BTB/POZ domain-containing protein 17 (BTBD17) in Homo sapiens

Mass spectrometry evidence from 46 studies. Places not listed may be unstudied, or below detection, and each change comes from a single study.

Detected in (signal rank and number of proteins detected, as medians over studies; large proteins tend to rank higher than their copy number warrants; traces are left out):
- brain organoids (Homo sapiens with Oropouche virus); no. 980 of 5200 (1 study)
- iPSC-derived neurons; no. 1500 of 7400 (4 studies, 890 to 2400)
- cerebral organoids; no. 1600 of 6100 (7 studies, 930 to 3500)
- neural stem cell spheroids; no. 1100 of 2600 (1 study)
- pancreatic β-like cell spheroids; no. 1100 of 2400 (1 study)
- brain; no. 1700 of 5700 (2 studies, 1000 to 2400)
- brainstem organoids; no. 1200 of 3000 (1 study)
- induced neurons; no. 2000 of 6700 (4 studies, 1200 to 2500)
- diffuse intrinsic pontine glioma cells; no. 1300 of 2600 (1 study)
- cortical organoids; no. 1700 of 4900 (4 studies, 1100 to 2600)
- telencephalic organoids; no. 2100 of 5900 (1 study)
- midbrain organoids; no. 1800 of 4400 (2 studies, 360 to 3300)
- cerebellum; no. 1700 of 3300 (2 studies, 1600 to 1800)
- iPSC-derived dopaminergic neurons; no. 2800 of 8800 (1 study)
- iPSC-derived midbrain progenitor cells; no. 2900 of 6700 (1 study)
- occipital cortex; no. 2300 of 3800 (1 study)
- prefrontal cortex; no. 3600 of 8500 (1 study)
- hippocampal graft (Homo sapiens with Mus musculus); no. 3500 of 7600 (1 study)
- medulloblastoma; no. 3700 of 8200 (1 study)
- medulloblastoma tumor; no. 3800 of 8300 (1 study)
- stem cell-derived islets; no. 2900 of 4700 (1 study)
- CA1 region of hippocampus; no. 3300 of 5300 (1 study)
- high-grade glioma; no. 3200 of 4600 (1 study)
- iPSC-derived neural cells; no. 4400 of 8300 (1 study)
- neural progenitor cells; no. 3800 of 5700 (1 study)
- NCI-H660 cells; no. 4900 of 9500 (1 study)

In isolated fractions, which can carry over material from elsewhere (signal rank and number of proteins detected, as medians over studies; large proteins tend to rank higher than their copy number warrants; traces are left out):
- cerebral organoids, extracellular vesicles; no. 150 of 1300 (1 study)

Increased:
- brain microvessels isolated from post-mortem human cortex; development group (neonates and infants) vs children and adults: 12× (n=10)
- human cerebral organoids derived from stem cells; day 43 vs day 0 of differentiation: 1.5× (n=4)
- human cerebral organoids derived from stem cells; day 70 vs day 0 of differentiation: 1.6× (n=4)
- human cerebral organoids derived from stem cells; day 120 vs day 0 of differentiation: 1.6× (n=4)
- 10-week cortical organoids differentiated from human induced pluripotent stem cells vs human induced pluripotent stem cells (UCLiOO017-A-1 line); cortical organoids (IDMA medium) vs undifferentiated iPSCs: 5.6× (n=3)
- embryoid bodies differentiated from human H9 embryonic stem cells vs human H9 embryonic stem cells; embryoid body differentiation vs undifferentiated stem cells: 2× (n=3)
- human hiPSC-derived Ngn2-induced neurons vs human hiPSCs; Ngn2-induced neurons (18 days) vs hiPSCs: 5× (n=2)
- H9 human embryonic stem cells differentiating into induced neurons by NGN2 induction; day 1 vs day 0 of neuronal differentiation: 2× (n=2)
- H9 human embryonic stem cells differentiating into induced neurons by NGN2 induction; day 2 vs day 0 of neuronal differentiation: 4.2× (n=2)
- H9 human embryonic stem cells differentiating into induced neurons by NGN2 induction; day 4 vs day 0 of neuronal differentiation: 4.8× (n=2)
- H9 human embryonic stem cells differentiating into induced neurons by NGN2 induction; day 6 vs day 0 of neuronal differentiation: 6.3× (n=2); this study has 3 more such comparisons
- human iPSC-derived NGN2-induced glial-free excitatory neurons (igNeurons) differentiated from iPSCs; 9 days of differentiation vs undifferentiated iPSCs: 32× (n=3)
- human iPSC-derived NGN2-induced glial-free excitatory neurons (igNeurons) differentiated from iPSCs; day 40 neurons vs undifferentiated iPSCs: 1.5× (n=3)
- human iPSC-derived cells carrying doxycycline-inducible NGN2, cultured feeder-free; day 7 of neuronal induction vs undifferentiated iPSCs: quantified only in Day 7 neurons (n=3)
- human iPSC-derived cells carrying doxycycline-inducible NGN2, cultured feeder-free; day 14 of neuronal induction vs undifferentiated iPSCs: quantified only in Day 14 neurons (n=3)
- human KOLF2.1J iPSCs differentiated into neurons in culture; day 3 of neuronal differentiation vs undifferentiated iPSCs: 49× (n=5)
- human KOLF2.1J iPSCs differentiated into neurons in culture; day 7 of neuronal differentiation vs undifferentiated iPSCs: 21× (n=5)
- human KOLF2.1J iPSCs differentiated into neurons in culture; day 10 of neuronal differentiation vs undifferentiated iPSCs: 12× (n=5)
- human KOLF2.1J iPSCs differentiated into neurons in culture; day 14 of neuronal differentiation vs undifferentiated iPSCs: 11× (n=5); this study has 2 more such comparisons
- human NGN3-inducible iPSC-derived neurons (NGN3m line) differentiated in culture; day 3 vs day 0 of doxycycline-induced NGN3 differentiation: quantified only in Day 3 (n=3)
- human NGN3-inducible iPSC-derived neurons (NGN3m line) differentiated in culture; day 5 vs day 0 of doxycycline-induced NGN3 differentiation: quantified only in Day 5 (n=3)
- human NGN3-inducible iPSC-derived neurons (NGN3m line) differentiated in culture; day 5 vs day 3 of doxycycline-induced NGN3 differentiation: 1.7× (n=3)
- 3D neural stem cell spheroids derived from human SBAD2 iPSCs by neural induction vs human SBAD2 induced pluripotent stem cells; day 21 neural stem cells vs day 0 iPSCs: quantified only in D21 control (n=5)

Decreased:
- human iPSC-derived NGN2-induced glial-free excitatory neurons (igNeurons) differentiated from iPSCs; day 15 vs day 9 of differentiation: 2.7× (n=3)
- human iPSC-derived NGN2-induced glial-free excitatory neurons (igNeurons) differentiated from iPSCs; day 21 vs day 15 of differentiation: 1.5× (n=3)

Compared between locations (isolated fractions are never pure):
- extracellular vesicles isolated by density gradient from postmortem brain tissue of individuals with Alzheimer's disease; density fraction 7 (mitochondria-enriched EVs) vs fraction 4 (endo-lysosomal-enriched EVs): 3.2× higher (n=8)
- extracellular vesicles isolated by density gradient from postmortem brain tissue of individuals with Alzheimer's disease; density fraction 8 vs fraction 1: 11× higher (n=5)
- human neural stem cells; nucleus vs whole cell input: 2.4× higher (n=4)